Proteome of mouse germinal vesicle (GV) oocytes (rows 1–193 of 1551)

Fully grown mouse oocytes arrested in prophase of the first meiotic division, with an intact nucleus (the germinal vesicle), were collected and analysed whole after removal of the zona pellucida with acidic Tyrode's solution. Proteins were quantified by label-free mass spectrometry.

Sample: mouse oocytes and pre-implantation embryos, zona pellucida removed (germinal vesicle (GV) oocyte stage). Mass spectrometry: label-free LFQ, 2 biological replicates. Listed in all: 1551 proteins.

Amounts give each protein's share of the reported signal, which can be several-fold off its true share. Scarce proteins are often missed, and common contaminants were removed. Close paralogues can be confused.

rank	gene	share (ppm)	found_in
1	Padi6	100000	2/2
2	Ldhb	91000	2/2
3	Uchl1	43000	2/2
4	Nlrp14	38000	2/2
5	Hsp90aa1	33000	2/2
6	Nlrp5	33000	2/2
7	Actg1	26000	2/2
8	Prdx1	22000	2/2
9	Hspa8	21000	2/2
10	Tle6	21000	2/2
11	Khdc3	19000	2/2
12	Tuba1c	16000	2/2
13	Dnmt1	15000	2/2
14	Uhrf1	15000	2/2
15	Rps27a/Ubb/Ubc	15000	2/2
16	Ooep	14000	2/2
17	Ywhaz	9900	2/2
18	Nlrp4f	9600	2/2
19	Hsp90b1	9600	2/2
20	Pkm	9000	2/2
21	Skp1	8400	2/2
22	Tubb4b	7900	2/2
23	Pdia3	7900	2/2
24	Eef1a1	7800	2/2
25	Pla2g4c	7800	2/2
26	Cltc	7400	2/2
27	Bpgm	6700	2/2
28	Prdx2	6400	2/2
29	Npm2	6100	2/2
30	Cfl1	6100	2/2
31	G6pdx	6000	2/2
32	Pecr	5700	2/2
33	Hspa5	5200	2/2
34	Akr1b1	4900	2/2
35	Rdx	4700	2/2
36	Prdx4	4200	2/2
37	Ckb	3900	2/2
38	Nudt5	3800	2/2
39	Sod1	3700	2/2
40	Gapdh	3700	2/2
41	Ywhag	3700	2/2
42	Pebp1	3600	2/2
43	Oas1c	3500	2/2
44	Gyg1	3400	2/2
45	Ybx2	3400	2/2
46	Mtmr14	3400	2/2
47	Ube2d3	3300	2/2
48	Aldh2	3300	2/2
49	Anxa7	3200	2/2
50	Nlrp9b	3000	2/2
51	Ddb1	2900	2/2
52	Ppia	2800	2/2
53	Astl	2700	2/2
54	Gdi2	2700	2/2
55	Calr	2700	2/2
56	Cryl1	2600	2/2
57	Gdpd1	2600	2/2
58	Hspd1	2600	2/2
59	Zbed3	2500	2/2
60	Ran	2500	2/2
61	Spin1	2500	2/2
62	Cul1	2400	2/2
63	Gstm5	2400	2/2
64	Myh9	2300	2/2
65	Aldoa	2300	2/2
66	Aldh9a1	2200	2/2
67	Aldh7a1	2200	2/2
68	Uba1	2100	2/2
69	Rab14	2000	2/2
70	Hsph1	2000	2/2
71	Eef2	1900	2/2
72	Tubb2a	1900	2/2
73	P4hb	1800	2/2
74	Mvp	1800	2/2
75	Cfl2	1800	2/2
76	Eif4a1	1700	2/2
77	Prdx5	1700	2/2
78	Ywhaq	1700	2/2
79	Hsp90ab1	1700	2/2
80	Ywhae	1600	2/2
81	Vcp	1600	2/2
82	Rab11b/Rab11a	1500	2/2
83	Mdh2	1500	2/2
84	St13	1500	2/2
85	Ggct	1400	2/2
86	Cand1	1300	2/2
87	Ccdc157	1300	1/2
88	Oas1d	1300	2/2
89	Atp5f1a	1300	2/2
90	Akr1a1	1300	2/2
91	Stip1	1300	2/2
92	Gsta4	1300	2/2
93	Atp5f1b	1300	2/2
94	Hspe1	1300	2/2
95	Ecpas	1300	2/2
96	Pdcd6ip	1300	2/2
97	Rab1a	1200	2/2
98	Hspa4	1200	2/2
99	Eno1	1200	2/2
100	Paox	1200	2/2
101	Lcp1	1200	2/2
102	Vdac3	1200	2/2
103	Adss2	1200	2/2
104	Nlrp4a	1200	2/2
105	Sugt1	1100	2/2
106	Acat1	1100	2/2
107	Nlrp4b	1100	2/2
108	Slc25a5	1100	2/2
109	Arhgdia	1100	2/2
110	Ldhc	1100	2/2
111	Kpnb1	1100	2/2
112	Plaa	1100	2/2
113	Igf2bp2	1100	2/2
114	Marchf5	1100	2/2
115	Pfn1	1000	2/2
116	Ddx19a	960	2/2
117	Ddx6	960	2/2
118	Tpt1	950	2/2
119	Anxa6	950	2/2
120	Flnb	940	2/2
121	Otub1	940	2/2
122	Nsf	930	2/2
123	Actn4	920	2/2
124	Nudc	900	2/2
125	Hyou1	870	2/2
126	Apeh	870	2/2
127	Wdr1	870	2/2
128	Aass	870	2/2
129	Dstn	850	2/2
130	Rab2a	830	2/2
131	Rab7a	820	2/2
132	Acta1/Actc1/Actg2/…	820	2/2
133	Gmds	810	2/2
134	Rufy1	810	2/2
135	Nipsnap2	810	2/2
136	Tkt	800	2/2
137	Ogdh	790	2/2
138	Rab6a/Rab6b	780	2/2
139	Eea1	780	2/2
140	Vapa	780	2/2
141	Rab3d	780	2/2
142	Tacc3	780	2/2
143	Miox	770	2/2
144	Dppa5a	760	2/2
145	Fbxw15	760	2/2
146	Pdia6	760	2/2
147	Pdia4	750	2/2
148	Rbpms2	750	2/2
149	Dld	750	2/2
150	Phb1	740	2/2
151	Nap1l4	740	2/2
152	Lsm14b	740	2/2
153	Tomm34	730	2/2
154	Cct2	720	2/2
155	Dcakd	710	2/2
156	Ak4	710	2/2
157	Hspa9	710	2/2
158	Pgk1	700	2/2
159	Dynll2	700	2/2
160	Cops4	690	2/2
161	Tcp1	670	2/2
162	Dync1h1	670	2/2
163	Gda	650	2/2
164	Cct3	640	2/2
165	Copa	640	2/2
166	Usp9x	640	2/2
167	Rab21	630	2/2
168	Cct8	610	2/2
169	Rnf114	600	2/2
170	Cct6a	600	2/2
171	Zp2	590	2/2
172	Chchd2	580	2/2
173	Immt	580	2/2
174	Cpeb1	580	2/2
175	Cct4	570	2/2
176	Cct5	570	2/2
177	Pls1	570	2/2
178	Fabp5	540	2/2
179	Eloc	540	2/2
180	Pgs1	530	2/2
181	Ywhah	530	2/2
182	Arf1/Arf3/Arf2	520	2/2
183	Arg2	520	2/2
184	Park7	520	2/2
185	Mgst3	520	2/2
186	Pdcd5	510	2/2
187	Acox3	510	2/2
188	Ube2k	510	2/2
189	Cops7a	510	2/2
190	Eef1g	500	2/2
191	Glrx	500	2/2
192	Ptges3	500	2/2
193	Dnaja2	490	2/2

The most abundant proteins include components of the oocyte subcortical maternal complex (Padi6, Nlrp5, Tle6, Ooep, Khdc3) and other maternal-effect proteins such as Nlrp14 and nucleoplasmin-2. The maintenance DNA methylation machinery (Dnmt1 and Uhrf1) also ranks high, in keeping with its storage in the oocyte for use after fertilization.